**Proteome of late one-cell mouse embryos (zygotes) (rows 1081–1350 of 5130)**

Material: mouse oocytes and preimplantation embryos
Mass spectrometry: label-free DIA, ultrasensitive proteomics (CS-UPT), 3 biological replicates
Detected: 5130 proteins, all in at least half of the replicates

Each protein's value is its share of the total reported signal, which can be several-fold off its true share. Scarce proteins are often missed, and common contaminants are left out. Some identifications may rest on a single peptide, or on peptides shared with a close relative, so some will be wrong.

Ras-related GTP-binding protein C (Rragc): 0.014%; Biorientation of chromosomes in cell division protein 1 (Bod1): 0.014%; Serine/threonine-protein kinase/endoribonuclease IRE1 (Ern1): 0.014%; Actin-related protein 2/3 complex subunit 5-like protein (Arpc5l): 0.014%; 26S proteasome non-ATPase regulatory subunit 14 (Psmd14): 0.014%; Epidermal growth factor receptor substrate 15-like 1 (Eps15l1): 0.014%; Phosphatidylinositol transfer protein alpha isoform (Pitpna): 0.014%; DnaJ homolog subfamily C member 3 (Dnajc3): 0.014%; Ubiquitin-like protein ATG12 (Atg12): 0.014%; Protein Hook homolog 1 (Hook1): 0.014%; Run domain Beclin-1-interacting and cysteine-rich domain-containing protein (Rubcn): 0.014%; Nucleobindin-1 (Nucb1): 0.014%; ATP-citrate synthase (Acly): 0.014%; Small ribosomal subunit protein uS14 (Rps29): 0.013%; Golgi resident protein GCP60 (Acbd3): 0.013%; Small ribosomal subunit protein eS27-like (Rps27l): 0.013%; Importin-7 (Ipo7): 0.013%; PDZ and LIM domain protein 1 (Pdlim1): 0.013%; Activator of 90 kDa heat shock protein ATPase homolog 2 (Ahsa2): 0.013%; Protein mono-ADP-ribosyltransferase TIPARP (Tiparp): 0.013%; Vigilin (Hdlbp): 0.013%; Alpha-ketoglutarate dehydrogenase component 4 (Kgd4): 0.013%; 3-hydroxyisobutyrate dehydrogenase, mitochondrial (Hibadh): 0.013%; Threonine--tRNA ligase 1, cytoplasmic (Tars1): 0.013%; Cysteine desulfurase (Nfs1): 0.013%; Large ribosomal subunit protein eL42 (Rpl36a): 0.013%; Large ribosomal subunit protein uL18 (Rpl5): 0.013%; Tudor and KH domain-containing protein (Tdrkh): 0.013%; Ubiquitin-ribosomal protein eS31 fusion protein (Rps27a): 0.013%; Inosine triphosphate pyrophosphatase (Itpa): 0.013%.
Alpha-mannosidase 2C1 (Man2c1): 0.013%; Sodium/potassium-transporting ATPase subunit beta-3 (Atp1b3): 0.013%; E3 ubiquitin-protein ligase RNF34 (Rnf34): 0.013%; Serine-threonine kinase receptor-associated protein (Strap): 0.013%; Transaldolase (Taldo1): 0.013%; Phosphatidylinositide phosphatase SAC2 (Inpp5f): 0.013%; Vesicle-trafficking protein SEC22a (Sec22a): 0.013%; Adenylosuccinate lyase (Adsl): 0.013%; Beta-adducin (Add2): 0.013%; Ubiquitin carboxyl-terminal hydrolase MINDY-1 (Mindy1): 0.013%; Desmoplakin (Dsp): 0.013%; Lysine-specific demethylase 6A (Kdm6a): 0.013%; Large ribosomal subunit protein eL28 (Rpl28): 0.013%; Tubulin--tyrosine ligase-like protein 12 (Ttll12): 0.013%; Enoyl-CoA hydratase, mitochondrial (Echs1): 0.013%; Small glutamine-rich tetratricopeptide repeat-containing protein alpha (Sgta): 0.013%; Dynactin subunit 1 (Dctn1): 0.013%; Prostaglandin E synthase 3 (Ptges3): 0.013%; Intraflagellar transport protein 22 homolog (Ift22): 0.013%; 26S proteasome non-ATPase regulatory subunit 12 (Psmd12): 0.013%; Small nuclear ribonucleoprotein G (Snrpg): 0.013%; Dynein light chain 2, cytoplasmic (Dynll2): 0.013%; Kinesin-like protein KIF23 (Kif23): 0.013%; Kinesin-like protein KIF2A (Kif2a): 0.013%; CDGSH iron-sulfur domain-containing protein 1 (Cisd1): 0.013%; FAD-linked sulfhydryl oxidase ALR (Gfer): 0.013%; Band 4.1-like protein 2 (Epb41l2): 0.013%; Active breakpoint cluster region-related protein (Abr): 0.013%; Importin subunit alpha-8 (Kpna7): 0.013%; A-kinase anchor protein 1, mitochondrial (Akap1): 0.013%.
Heterogeneous nuclear ribonucleoprotein Q (Syncrip): 0.013%; DNA replication licensing factor MCM5 (Mcm5): 0.013%; Protein TCL1B4 (Tcl1b4): 0.013%; Tropomodulin-3 (Tmod3): 0.013%; Nuclear pore complex protein Nup54 (Nup54): 0.013%; Secretory carrier-associated membrane protein 3 (Scamp3): 0.013%; Cysteine and histidine-rich domain-containing protein 1 (Chordc1): 0.013%; Serine/threonine-protein kinase WNK2 (Wnk2): 0.013%; Unconventional myosin-VI (Myo6): 0.013%; Serine/threonine-protein phosphatase 4 regulatory subunit 1 (Ppp4r1): 0.013%; Villin-1 (Vil1): 0.013%; Protein FAM107B (Fam107b): 0.013%; Serine/threonine-protein kinase mTOR (Mtor): 0.013%; Iron-sulfur cluster assembly 1 homolog, mitochondrial (Isca1): 0.013%; Zinc finger CCCH domain-containing protein 6 (Zc3h6): 0.013%; V-type proton ATPase 116 kDa subunit a 1 (Atp6v0a1): 0.013%; E3 ubiquitin-protein ligase AMFR (Amfr): 0.013%; Coiled-coil and C2 domain-containing protein 1A (Cc2d1a): 0.012%; Pre-mRNA 3'-end-processing factor FIP1 (Fip1l1): 0.012%; Serine/arginine-rich splicing factor 2 (Srsf2): 0.012%; DCN1-like protein 5 (Dcun1d5): 0.012%; Secretory carrier-associated membrane protein 4 (Scamp4): 0.012%; Nardilysin (Nrdc): 0.012%; Proteasome activator complex subunit 3 (Psme3): 0.012%; Zinc finger protein-like 1 (Zfpl1): 0.012%; 26S proteasome non-ATPase regulatory subunit 4 (Psmd4): 0.012%; Polyribonucleotide nucleotidyltransferase 1, mitochondrial (Pnpt1): 0.012%; Kinetochore-associated protein 1 (Kntc1): 0.012%; Casein kinase II subunit alpha (Csnk2a1): 0.012%; Spartin (Spart): 0.012%.
SHC SH2 domain-binding protein 1 (Shcbp1): 0.012%; Slit homolog 2 protein (Slit2): 0.012%; Apoptosis inhibitor 5 (Api5): 0.012%; Transmembrane epididymal protein 1A (Teddm1a): 0.012%; Serine/threonine-protein phosphatase 2A catalytic subunit alpha isoform (Ppp2ca): 0.012%; Transcription initiation factor TFIID subunit 9B (Taf9b): 0.012%; Dolichyl-diphosphooligosaccharide--protein glycosyltransferase subunit STT3A (Stt3a): 0.012%; Cordon-bleu protein-like 1 (Cobll1): 0.012%; ATP-dependent RNA helicase A (Dhx9): 0.012%; Receptor expression-enhancing protein 5 (Reep5): 0.012%; ER membrane protein complex subunit 8 (Emc8): 0.012%; 3-hydroxyacyl-CoA dehydrogenase type-2 (Hsd17b10): 0.012%; Cytosolic iron-sulfur assembly component 2B (Ciao2b): 0.012%; A-kinase anchor protein 4 (Akap4): 0.012%; Cytochrome c oxidase subunit 5B, mitochondrial (Cox5b): 0.012%; S-adenosylmethionine synthase isoform type-2 (Mat2a): 0.012%; Propionyl-CoA carboxylase alpha chain, mitochondrial (Pcca): 0.012%; AP-2 complex subunit alpha-1 (Ap2a1): 0.012%; Hydroxymethylglutaryl-CoA synthase, cytoplasmic (Hmgcs1): 0.012%; Heterogeneous nuclear ribonucleoprotein L (Hnrnpl): 0.012%; Ligand of Numb protein X 2 (Lnx2): 0.012%; COP9 signalosome complex subunit 6 (Cops6): 0.012%; Mitotic checkpoint protein BUB3 (Bub3): 0.012%; Dolichol-phosphate mannosyltransferase subunit 1 (Dpm1): 0.012%; Alpha-methylacyl-CoA racemase (Amacr): 0.012%; U6 snRNA-associated Sm-like protein LSm4 (Lsm4): 0.012%; 3-ketoacyl-CoA thiolase A, peroxisomal (Acaa1a): 0.012%; Glutamate--cysteine ligase regulatory subunit (Gclm): 0.012%; Phospholipid-transporting ATPase IA (Atp8a1): 0.012%; E3 ubiquitin-protein ligase HECTD1 (Hectd1): 0.012%.
tRNA (guanine(10)-N(2))-methyltransferase TRMT11 (Trmt11): 0.012%; CXXC motif containing zinc binding protein (Czib): 0.012%; Bifunctional purine biosynthesis protein ATIC (Atic): 0.012%; Unconventional myosin-Ic (Myo1c): 0.012%; V-type proton ATPase subunit G 1 (Atp6v1g1): 0.012%; Nuclear protein localization protein 4 homolog (Nploc4): 0.012%; SUMO-activating enzyme subunit 1 (Sae1): 0.012%; Pre-mRNA-processing factor 19 (Prpf19): 0.012%; Calponin-3 (Cnn3): 0.012%; Endophilin-B2 (Sh3glb2): 0.012%; Phenylalanine--tRNA ligase alpha subunit (Farsa): 0.012%; Deoxynucleoside triphosphate triphosphohydrolase SAMHD1 (Samhd1): 0.012%; Protein SEC13 homolog (Sec13): 0.012%; Tubulin-specific chaperone D (Tbcd): 0.012%; NADH dehydrogenase [ubiquinone] 1 beta subcomplex subunit 6 (Ndufb6): 0.012%; Nicotinate phosphoribosyltransferase (Naprt): 0.012%; DNA mismatch repair protein Msh6 (Msh6): 0.012%; Large ribosomal subunit protein eL38 (Rpl38): 0.012%; Unconventional myosin-X (Myo10): 0.012%; Ubiquitin-conjugating enzyme E2 T (Ube2t): 0.012%; Adenosine 3'-phospho 5'-phosphosulfate transporter 1 (Slc35b2): 0.012%; Protein WWC2 (Wwc2): 0.012%; NIF3-like protein 1 (Nif3l1): 0.012%; Cold-inducible RNA-binding protein (Cirbp): 0.012%; Inhibitor of nuclear factor kappa-B kinase subunit alpha (Chuk): 0.012%; Calcium-transporting ATPase type 2C member 1 (Atp2c1): 0.012%; DnaJ homolog subfamily C member 8 (Dnajc8): 0.012%; Cytoplasmic dynein 1 intermediate chain 2 (Dync1i2): 0.012%; 5'-3' exoribonuclease 2 (Xrn2): 0.012%; Structural maintenance of chromosomes protein 2 (Smc2): 0.012%.
CD2 antigen cytoplasmic tail-binding protein 2 (Cd2bp2): 0.012%; Iron-responsive element-binding protein 2 (Ireb2): 0.012%; [Pyruvate dehydrogenase (acetyl-transferring)] kinase isozyme 3, mitochondrial (Pdk3): 0.012%; Ubiquitin-conjugating enzyme E2 W (Ube2w): 0.012%; Cathepsin D (Ctsd): 0.012%; Leucine-rich repeat-containing protein 57 (Lrrc57): 0.012%; Syntaxin-12 (Stx12): 0.012%; Tubulin beta-3 chain (Tubb3): 0.012%; Seipin (Bscl2): 0.012%; Single-stranded DNA-binding protein, mitochondrial (Ssbp1): 0.012%; Abl interactor 1 (Abi1): 0.012%; Structural maintenance of chromosomes protein 4 (Smc4): 0.012%; Peroxisomal targeting signal 1 receptor (Pex5): 0.012%; High mobility group protein 20A (Hmg20a): 0.012%; DNA-directed RNA polymerase II subunit RPB7 (Polr2g): 0.012%; La-related protein 4 (Larp4): 0.012%; Synaptotagmin-like protein 4 (Sytl4): 0.012%; DnaJ homolog subfamily B member 11 (Dnajb11): 0.012%; Microtubule-associated tumor suppressor 1 homolog (Mtus1): 0.012%; mRNA export factor (Rae1): 0.011%; Intersectin-2 (Itsn2): 0.011%; Coiled-coil domain-containing protein 117 (Ccdc117): 0.011%; Paired amphipathic helix protein Sin3a (Sin3a): 0.011%; Lamin-B1 (Lmnb1): 0.011%; Tetratricopeptide repeat protein 4 (Ttc4): 0.011%; Transmembrane protein 245 (Tmem245): 0.011%; Kinesin light chain 1 (Klc1): 0.011%; Ras-related protein Rab-33B (Rab33b): 0.011%; Ubiquitin-fold modifier-conjugating enzyme 1 (Ufc1): 0.011%; Protein transport protein Sec16A (Sec16a): 0.011%.
Protein kinase C delta type (Prkcd): 0.011%; Trafficking protein particle complex subunit 5 (Trappc5): 0.011%; Ubiquitin-associated domain-containing protein 2 (Ubac2): 0.011%; Polyadenylate-binding protein-interacting protein 2B (Paip2b): 0.011%; Cell division cycle 5-like protein (Cdc5l): 0.011%; 182 kDa tankyrase-1-binding protein (Tnks1bp1): 0.011%; Complement decay-accelerating factor, GPI-anchored (Cd55): 0.011%; F-actin-capping protein subunit alpha-2 (Capza2): 0.011%; Protein disulfide isomerase Creld2 (Creld2): 0.011%; Ribosomal L1 domain-containing protein 1 (Rsl1d1): 0.011%; Guanine nucleotide exchange factor MSS4 (Rabif): 0.011%; Receptor expression-enhancing protein 2 (Reep2): 0.011%; Guanine nucleotide-binding protein G(I)/G(S)/G(O) subunit gamma-12 (Gng12): 0.011%; 26S proteasome non-ATPase regulatory subunit 13 (Psmd13): 0.011%; Pre-mRNA-splicing regulator WTAP (Wtap): 0.011%; Far upstream element-binding protein 1 (Fubp1): 0.011%; Pre-mRNA-processing factor 6 (Prpf6): 0.011%; Actin nucleation-promoting factor WASL (Wasl): 0.011%; Ubiquinol-cytochrome c reductase complex assembly factor 2 (Uqcc2): 0.011%; Ankyrin repeat, SAM and basic leucine zipper domain-containing protein 1 (Asz1): 0.011%; Nucleosome assembly protein 1-like 1 (Nap1l1): 0.011%; Breast cancer anti-estrogen resistance protein 3 homolog (Bcar3): 0.011%; B-cell CLL/lymphoma 7 protein family member C (Bcl7c): 0.011%; Eukaryotic translation initiation factor 3 subunit E (Eif3e): 0.011%; Exportin-1 (Xpo1): 0.011%; Charged multivesicular body protein 2b (Chmp2b): 0.011%; 26S proteasome non-ATPase regulatory subunit 8 (Psmd8): 0.011%; DNA mismatch repair protein Msh2 (Msh2): 0.011%; Spectrin beta chain, non-erythrocytic 1 (Sptbn1): 0.011%; Tryptophan--tRNA ligase, cytoplasmic (Wars1): 0.011%.
Sorbin and SH3 domain-containing protein 1 (Sorbs1): 0.011%; BOS complex subunit NOMO1 (Nomo1): 0.011%; V-type proton ATPase subunit D (Atp6v1d): 0.011%; Large ribosomal subunit protein eL30 (Rpl30): 0.011%; Succinate--CoA ligase [ADP/GDP-forming] subunit alpha, mitochondrial (Suclg1): 0.011%; ATP-binding cassette sub-family E member 1 (Abce1): 0.011%; Vesicle transport through interaction with t-SNAREs homolog 1B (Vti1b): 0.011%; Mitochondrial import inner membrane translocase subunit TIM14 (Dnajc19): 0.011%; Phosphopentomutase (Pgm2): 0.011%; Sperm-associated antigen 1 (Spag1): 0.011%; Translin-associated protein X (Tsnax): 0.011%; Cleavage stimulation factor subunit 2 (Cstf2): 0.011%; Synaptogyrin-3 (Syngr3): 0.011%; Large ribosomal subunit protein eL36 (Rpl36): 0.011%; Eukaryotic translation initiation factor 3 subunit L (Eif3l): 0.011%; Coronin-7 (Coro7): 0.011%; Glutamine--fructose-6-phosphate aminotransferase [isomerizing] 1 (Gfpt1): 0.011%; Selenocysteine-specific elongation factor (Eefsec): 0.011%; Testis-expressed protein 2 (Tex2): 0.011%; Kinesin-like protein KIF14 (Kif14): 0.011%; Nucleoside diphosphate kinase A (Nme1): 0.011%; Lysosomal-associated transmembrane protein 4A (Laptm4a): 0.011%; Histone acetyltransferase type B catalytic subunit (Hat1): 0.011%; Huntingtin-interacting protein 1-related protein (Hip1r): 0.011%; Vesicular integral-membrane protein VIP36 (Lman2): 0.011%; Thymosin beta-10 (Tmsb10): 0.011%; Proteasome subunit alpha type-4 (Psma4): 0.011%; Acyl-coenzyme A thioesterase 3 (Acot3): 0.011%; Centromere/kinetochore protein zw10 homolog (Zw10): 0.011%; Aspartate--tRNA ligase, cytoplasmic (Dars1): 0.011%.
Drebrin-like protein (Dbnl): 0.011%; Motile sperm domain-containing protein 1 (Mospd1): 0.011%; Protein ABHD13 (Abhd13): 0.011%; GPI-anchor transamidase component PIGS (Pigs): 0.011%; Notchless protein homolog 1 (Nle1): 0.011%; Galactokinase (Galk1): 0.011%; Glutamate dehydrogenase 1, mitochondrial (Glud1): 0.011%; AP-3 complex subunit sigma-1 (Ap3s1): 0.011%; Glutaredoxin-related protein 5, mitochondrial (Glrx5): 0.011%; Corrinoid adenosyltransferase MMAB (Mmab): 0.011%; Phosphatidylinositol 4,5-bisphosphate 3-kinase catalytic subunit delta isoform (Pik3cd): 0.011%; Protein FAM83G (Fam83g): 0.011%; Glucosamine-6-phosphate deaminase 1 (Gnpda1): 0.011%; FACT complex subunit SPT16 (Supt16h): 0.011%; Nucleoporin NDC1 (Ndc1): 0.011%; Phosphoribosylformylglycinamidine synthase (Pfas): 0.011%; Signal peptide peptidase (Hm13): 0.011%; Importin subunit alpha-7 (Kpna6): 0.011%; CD164 sialomucin-like 2 protein (Cd164l2): 0.011%; Calcium load-activated calcium channel (Tmco1): 0.011%; Rabankyrin-5 (Ankfy1): 0.011%; Ras-related protein Rab-9A (Rab9a): 0.011%; YTH domain-containing protein 1 (Ythdc1): 0.011%; Vacuolar protein sorting-associated protein 4B (Vps4b): 0.011%; Heterogeneous nuclear ribonucleoprotein M (Hnrnpm): 0.011%; Tonsoku-like protein (Tonsl): 0.011%; Acyl-protein thioesterase 1 (Lypla1): 0.011%; Growth factor receptor-bound protein 2 (Grb2): 0.011%; WD repeat-containing protein 26 (Wdr26): 0.011%; Dynein axonemal light chain 4 (Dnal4): 0.011%.